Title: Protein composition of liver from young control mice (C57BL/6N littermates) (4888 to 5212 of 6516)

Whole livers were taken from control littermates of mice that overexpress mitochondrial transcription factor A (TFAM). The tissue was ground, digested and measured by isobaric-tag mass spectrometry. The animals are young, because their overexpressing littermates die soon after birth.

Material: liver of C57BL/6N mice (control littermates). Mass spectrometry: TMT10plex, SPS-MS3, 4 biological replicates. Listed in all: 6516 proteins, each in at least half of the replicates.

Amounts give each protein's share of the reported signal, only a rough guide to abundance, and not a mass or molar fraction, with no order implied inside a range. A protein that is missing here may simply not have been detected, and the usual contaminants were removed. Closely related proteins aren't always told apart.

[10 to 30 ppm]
gene name	protein
1110065P20Rik	Uncharacterized protein C1orf122 homolog
Aaas	Aladin
Abcg8	ATP-binding cassette sub-family G member 8
Aebp1	Adipocyte enhancer-binding protein 1
Ahdc1	Transcription factor Gibbin
Ahsp	Alpha-hemoglobin-stabilizing protein
Amdhd2	N-acetylglucosamine-6-phosphate deacetylase
Ankib1	Ankyrin repeat and IBR domain-containing protein 1
Arhgap23	Rho GTPase-activating protein 23
Arhgap6	Rho GTPase-activating protein 6
Arhgap9	Rho GTPase activating protein 9
Arhgef16	Rho guanine nucleotide exchange factor 16
Arhgef40	Rho guanine nucleotide exchange factor 40
Arl6ip4	ADP-ribosylation factor-like protein 6-interacting protein 4
Armc10	Armadillo repeat-containing protein 10
Atp7a	Copper-transporting ATPase 1
Bax	Apoptosis regulator BAX
Bcl7c	B-cell CLL/lymphoma 7 protein family member C
Bicc1	Protein bicaudal C homolog 1
Bloc1s2	Biogenesis of lysosome-related organelles complex 1 subunit 2
Bmp1	Bone morphogenetic protein 1
C1s1/C1s2	Complement C1s-1 subcomponent
C9	Complement component C9
Ca8	Carbonic anhydrase-related protein
Camk1d	Calcium/calmodulin-dependent protein kinase type 1D
Carnmt1	Carnosine N-methyltransferase
Casp9	Caspase-9
Ccser2	Serine-rich coiled-coil domain-containing protein 2
Cdc37l1	Hsp90 co-chaperone Cdc37-like 1
Cebpzos	Protein CEBPZOS
Cel	Bile salt-activated lipase
Chchd4	Mitochondrial intermembrane space import and assembly protein 40
Chchd7	Coiled-coil-helix-coiled-coil-helix domain-containing protein 7
Chlsn	Cholesin
Cideb	Lipid transferase CIDEB
Cmc1	COX assembly mitochondrial protein homolog
Cnot10	CCR4-NOT transcription complex subunit 10
Commd10	COMM domain-containing protein 10
Commd8	COMM domain-containing protein 8
Crppa	D-ribitol-5-phosphate cytidylyltransferase
Crtc2	CREB-regulated transcription coactivator 2
Cryl1	Lambda-crystallin homolog
Cryzl1	Quinone oxidoreductase-like protein 1
Cstf1	Cleavage stimulation factor subunit 1
Dapk1	Death-associated protein kinase 1
Ddx51	ATP-dependent RNA helicase DDX51
Dhrsx	Polyprenol dehydrogenase
Dhx8	ATP-dependent RNA helicase DHX8
Diablo	Diablo IAP-binding mitochondrial protein
Dmac2	Distal membrane-arm assembly complex protein 2
Dvl3	Segment polarity protein dishevelled homolog DVL-3
Ebag9	Receptor-binding cancer antigen expressed on SiSo cells
Eef1akmt2	EEF1A lysine methyltransferase 2
Efnb1	Ephrin-B1
Elp2	Elongator complex protein 2
Epm2aip1	EPM2A-interacting protein 1
Exoc5	Exocyst complex component 5
Exog	Nuclease EXOG, mitochondrial
F11	Coagulation factor XI
F11r	Junctional adhesion molecule A
Fam135a	Protein FAM135A
Fam13a	Protein FAM13A
Fam193a	Protein FAM193A
Fam25a	Protein FAM25A
Fam32a	Protein FAM32A
Fbxo6	F-box only protein 6
Fgd4	FYVE, RhoGEF and PH domain-containing protein 4
Fmnl1	Formin-like protein 1
Frmd8	FERM domain-containing protein 8
Fstl1	Follistatin-related protein 1
Gdap2	Ganglioside-induced differentiation-associated protein 2
Gga2	ADP-ribosylation factor-binding protein GGA2
Ggact	Gamma-glutamylaminecyclotransferase
Gm45808	Predicted gene 45808
Gmeb2	Glucocorticoid modulatory element-binding protein 2
Gna11	Guanine nucleotide-binding protein subunit alpha-11
Gnaq	Guanine nucleotide-binding protein G(q) subunit alpha
Gnas	Guanine nucleotide-binding protein G(s) subunit alpha isoforms short
Gngt2	Guanine nucleotide-binding protein G(I)/G(S)/G(O) subunit gamma-T2
Gpihbp1	Glycosylphosphatidylinositol-anchored high density lipoprotein-binding protein 1
Gpr182	G-protein coupled receptor 182
Gpsm2	G-protein-signaling modulator 2
Grwd1	Glutamate-rich WD repeat-containing protein 1
Haus1	HAUS augmin-like complex subunit 1
Hirip3	HIRA-interacting protein 3
Hkdc1	Hexokinase HKDC1
Ice2	Little elongation complex subunit 2
Ift20	Intraflagellar transport protein 20 homolog
Igkv5-39	Immunoglobulin kappa variable 5-39
Il6st	Interleukin-6 receptor subunit beta
Imp4	U3 small nucleolar ribonucleoprotein protein IMP4
Ints4	Integrator complex subunit 4
Irf6	Interferon regulatory factor 6
Isoc2b	Isochorismatase domain-containing protein 2B
Jmy	Junction-mediating and -regulatory protein
Kdm2b	Lysine-specific demethylase 2B
Kdr	Vascular endothelial growth factor receptor 2
Kidins220	Kinase D-interacting substrate of 220 kDa
Lamtor5	Ragulator complex protein LAMTOR5
Lbp	Lipopolysaccharide-binding protein
Lnx2	Ligand of Numb protein X 2
Lsm5	U6 snRNA-associated Sm-like protein LSm5
Magt1	Dolichyl-diphosphooligosaccharide--protein glycosyltransferase subunit MAGT1
Man1b1	Endoplasmic reticulum mannosyl-oligosaccharide 1,2-alpha-mannosidase
Map1lc3a	Microtubule-associated protein 1 light chain 3 alpha
Mapk12	Mitogen-activated protein kinase 12
Mblac1	Metallo-beta-lactamase domain-containing protein 1
Mdm1	Nuclear protein MDM1
Mdn1	Midasin
Meak7	MTOR-associated protein MEAK7
Metap1	Methionine aminopeptidase 1
Mettl16	RNA N(6)-adenosine-methyltransferase METTL16
Mios	GATOR2 complex protein MIOS
Mlf2	Myeloid leukemia factor 2
Mlxipl	Carbohydrate-responsive element-binding protein
Mmrn1	Multimerin-1
Mob2	MOB kinase activator 2
Mon2	Protein MON2 homolog
Mrm2	rRNA methyltransferase 2, mitochondrial
Mrps18c	Small ribosomal subunit protein bS18m
Myl12a	Myosin, light chain 12A, regulatory, non-sarcomeric
Myo7a	Unconventional myosin-VIIa
Ncaph	Condensin complex subunit 2
Ndel1	Nuclear distribution protein nudE-like 1
Ndrg3	Protein NDRG3
Nelfb	Negative elongation factor B
Ngdn	Neuroguidin
Ngrn	Neugrin
Niban2	Protein Niban 2
Nif3l1	NIF3-like protein 1
Nmrk1	Nicotinamide riboside kinase 1
Nol7	U3 small nucleolar RNA-associated protein NOL7
Nol8	Nucleolar protein 8
Nom1	Nucleolar MIF4G domain-containing protein 1
Nt5c3b	7-methylguanosine phosphate-specific 5'-nucleotidase
Nup43	Nucleoporin Nup43
Nup88	Nuclear pore complex protein Nup88
Nusap1	Nucleolar and spindle-associated protein 1
Nxf3	Tip-associated protein
Pacs2	Phosphofurin acidic cluster sorting protein 2
Pdcd2	Programmed cell death protein 2
Pelp1	Proline-, glutamic acid- and leucine-rich protein 1
Pex11g	Peroxisomal membrane protein 11C
Pex16	Peroxisomal membrane protein PEX16
Pf4	Platelet factor 4
Pid1	PTB-containing, cubilin and LRP1-interacting protein
Pip5k1a	Phosphatidylinositol 4-phosphate 5-kinase type-1 alpha
Plcd1	1-phosphatidylinositol 4,5-bisphosphate phosphodiesterase delta-1
Plek	Pleckstrin
Poglut2	Protein O-glucosyltransferase 2
Polr1a	DNA-directed RNA polymerase I subunit RPA1
Polr3e	DNA-directed RNA polymerase III subunit RPC5
Ppp1r11	E3 ubiquitin-protein ligase PPP1R11
Ppp4c	Serine/threonine-protein phosphatase 4 catalytic subunit
Ppt2	Lysosomal thioesterase PPT2
Prim1	DNA primase small subunit
Prr14	Proline-rich protein 14
Psme4	Proteasome activator complex subunit 4
Ptgs1	Prostaglandin G/H synthase 1
Ptpn9	Tyrosine-protein phosphatase non-receptor type 9
Q80X32	UPF0461 protein C5orf24 homolog
Q91WD4	UPF0415 protein C7orf25 homolog
Qser1	Glutamine and serine-rich protein 1
Rab33b	Ras-related protein Rab-33B
Rab43	Ras-related protein Rab-43
Rap2b/Rap2a	Ras-related protein Rap-2b
Rapgef4	Rap guanine nucleotide exchange factor 4
Rere	Arginine-glutamic acid dipeptide repeats protein
Rnf10	E3 ubiquitin-protein ligase RNF10
Rnf14	E3 ubiquitin-protein ligase RNF14
Rnpc3	RNA-binding region-containing protein 3
Rps6ka4	Ribosomal protein S6 kinase alpha-4
Rsl24d1	Probable ribosome biogenesis protein RLP24
Rwdd2b	RWD domain-containing protein 2B
Samd4b	Protein Smaug homolog 2
Scaf4	SR-related and CTD-associated factor 4
Sdc4	Syndecan-4
Sft2d3	Vesicle transport protein SFT2C
Sgk3	Serine/threonine-protein kinase Sgk3
Shroom3	Protein Shroom3
Slc23a1	Solute carrier family 23 member 1
Slc25a25	Mitochondrial adenyl nucleotide antiporter SLC25A25
Slc40a1	Ferroportin
Slc6a13	Sodium- and chloride-dependent GABA transporter 2
Smarcad1	SWI/SNF-related matrix-associated actin-dependent regulator of chromatin subfamily A containing DEAD/H box 1
Smg8	Nonsense-mediated mRNA decay factor SMG8
Snrk	SNF-related serine/threonine-protein kinase
Snx29	Sorting nexin-29
Sowahc	Ankyrin repeat domain-containing protein SOWAHC
Srr	Serine racemase
Stat2	Signal transducer and activator of transcription 2
Ston1	Stonin-1
Stx2	Syntaxin-2
Stxbp5	Syntaxin-binding protein 5
Tada3	Transcriptional adapter 3
Tbc1d24	TBC1 domain family member 24
Tet3	Methylcytosine dioxygenase TET3
Tex10	Testis-expressed protein 10
Thbs4	Thrombospondin-4
Thoc3	THO complex subunit 3
Tinagl1	Tubulointerstitial nephritis antigen-like
Tle5	TLE family member 5
Tmem126b	Complex I assembly factor TMEM126B, mitochondrial
Tmem43	Transmembrane protein 43
Tmx4	Thioredoxin-related transmembrane protein 4
Tor1b	Torsin-1B
Tox	Thymocyte selection-associated high mobility group box protein TOX
Tpst2	Protein-tyrosine sulfotransferase 2
Trim26	Tripartite motif-containing protein 26
Trim47	E3 ubiquitin-protein ligase TRIM47
Trmt11	tRNA (guanine(10)-N(2))-methyltransferase TRMT11
Trmt2a	tRNA (uracil-5-)-methyltransferase homolog A
Trmt61a	tRNA (adenine(58)-N(1))-methyltransferase catalytic subunit TRMT61A
Tsen2	tRNA-splicing endonuclease subunit Sen2
Tssc4	U5 small nuclear ribonucleoprotein TSSC4
Ttf2	Transcription termination factor 2
Tut1	Speckle targeted PIP5K1A-regulated poly(A) polymerase
Tyms	Thymidylate synthase
Ubac2	Ubiquitin-associated domain-containing protein 2
Ube3c	Ubiquitin-protein ligase E3C
Ugt1a9	UDP-glucuronosyltransferase 1A9
Ulk3	Serine/threonine-protein kinase ULK3
Uqcc4	Ubiquinol-cytochrome c reductase complex assembly factor 4
Utp3	Something about silencing protein 10
Utp4	U3 small nucleolar RNA-associated protein 4 homolog
Vps35l	VPS35 endosomal protein-sorting factor-like
Vps52	Vacuolar protein sorting-associated protein 52 homolog
Vsig4	V-set and immunoglobulin domain containing 4
Wdfy3	WD repeat and FYVE domain-containing protein 3
Wdr46	WD repeat-containing protein 46
Wdr7	WD repeat-containing protein 7
Wdr74	WD repeat-containing protein 74
Wdr89	WD repeat-containing protein 89
Wdtc1	WD and tetratricopeptide repeats protein 1
Yes1	Tyrosine-protein kinase Yes
Yipf5	Protein YIPF5
Zcchc24	Zinc finger CCHC domain-containing protein 24
Zeb1	Zinc finger E-box-binding homeobox 1
Zfp395	Zinc finger protein 395
Zfyve16	Zinc finger FYVE domain-containing protein 16
Zmiz2	Zinc finger MIZ domain-containing protein 2
Zmym4	Zinc finger MYM-type protein 4
Znhit6	Box C/D snoRNA protein 1

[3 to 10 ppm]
gene name	description
Ace	Angiotensin-converting enzyme
Anapc1	Anaphase-promoting complex subunit 1
Apaf1	Apoptotic protease-activating factor 1
Atg2a	Autophagy-related protein 2 homolog A
Bap1	Ubiquitin carboxyl-terminal hydrolase BAP1
Ccdc134	Coiled-coil domain-containing protein 134
Ccdc186	Coiled-coil domain-containing protein 186
Ccnt2	Cyclin-T2
Cdkal1	Threonylcarbamoyladenosine tRNA methylthiotransferase
Cilp2	Cartilage intermediate layer protein 2
Clock	Circadian locomoter output cycles protein kaput
Coil	Coilin
Cpn1	Carboxypeptidase N catalytic chain
Crtap	Cartilage-associated protein
Cxcl12	Stromal cell-derived factor 1
Dnajb2	DnaJ homolog subfamily B member 2
Dtd1	D-aminoacyl-tRNA deacylase 1
Dusp28	Dual specificity phosphatase 28
Edc3	Enhancer of mRNA-decapping protein 3
Eef2k	Eukaryotic elongation factor 2 kinase
Epb42	Protein 4.2
Exosc1	Exosome complex component CSL4
Exosc8	Exosome complex component RRP43
F9	Coagulation factor IX
Fam120c	Constitutive coactivator of PPAR-gamma-like protein 2
Fam3c	Protein FAM3C
Foxp1	Forkhead box protein P1
Gatc	Glutamyl-tRNA(Gln) amidotransferase subunit C, mitochondrial
Gins3	DNA replication complex GINS protein PSF3
Gna12	Guanine nucleotide-binding protein subunit alpha-12
Gtf2a1	Transcription initiation factor IIA subunit 1
Ip6k1	Inositol hexakisphosphate kinase 1
Iqsec2	IQ motif and SEC7 domain-containing protein 2
Irf9	Interferon regulatory factor 9
Kdm5c	Lysine-specific demethylase 5C
Lmbrd2	G-protein coupled receptor-associated protein LMBRD2
Lmod1	Leiomodin-1
Lrch1	Leucine-rich repeat and calponin homology domain-containing protein 1
Matn3	Matrilin-3
Med21	Mediator of RNA polymerase II transcription subunit 21
Med6	Mediator of RNA polymerase II transcription subunit 6
Micos10	MICOS complex subunit Mic10
Mif4gd	MIF4G domain-containing protein
Naa38	N-alpha-acetyltransferase 38, NatC auxiliary subunit
Natd1	Protein NATD1
Nbas	Neuroblastoma amplified sequence
Ncoa3	Nuclear receptor coactivator 3
Nfatc2ip	NFATC2-interacting protein
Nlrp6	NACHT, LRR and PYD domains-containing protein 6
Nme6	Nucleoside diphosphate kinase 6
Nrbp1	Nuclear receptor-binding protein
Ntan1	Protein N-terminal asparagine amidohydrolase
Nudt3	Diphosphoinositol polyphosphate phosphohydrolase 1
Phc3	Polyhomeotic-like protein 3
Phkg2	Phosphorylase b kinase gamma catalytic chain, liver/testis isoform
Phykpl	5-phosphohydroxy-L-lysine phospho-lyase
Pofut1	GDP-fucose protein O-fucosyltransferase 1
Ppp2r3a	3222402P14Rik protein
Prex1	Phosphatidylinositol 3,4,5-trisphosphate-dependent Rac exchanger 1 protein
Ptpn21	Tyrosine-protein phosphatase non-receptor type 21
Rab3ip	Rab-3A-interacting protein
Ralgapa2	Ral GTPase-activating protein subunit alpha-2
Rbmx2	RNA-binding motif protein, X-linked 2
Recql5	ATP-dependent DNA helicase Q5
Rex1bd	Required for excision 1-B domain-containing protein
Rhpn2	Rhophilin-2
Rilpl1	RILP-like protein 1
Rin2	Ras and Rab interactor 2
Rlig1	RNA ligase 1
Rpain	RPA-interacting protein
Sigirr	Single Ig IL-1-related receptor
Slc25a51	Mitochondrial nicotinamide adenine dinucleotide transporter SLC25A51
Snrpe	Small nuclear ribonucleoprotein E
Ssh2	Protein phosphatase Slingshot homolog 2
Ssh3	Protein phosphatase Slingshot homolog 3
St3gal5	Lactosylceramide alpha-2,3-sialyltransferase
Tnrc6a	Trinucleotide repeat-containing gene 6A protein
Txndc15	Thioredoxin domain-containing protein 15
Ubr1	E3 ubiquitin-protein ligase UBR1
Vav1	Proto-oncogene vav
Vps51	Vacuolar protein sorting-associated protein 51 homolog
Znf385b	Zinc finger protein 385B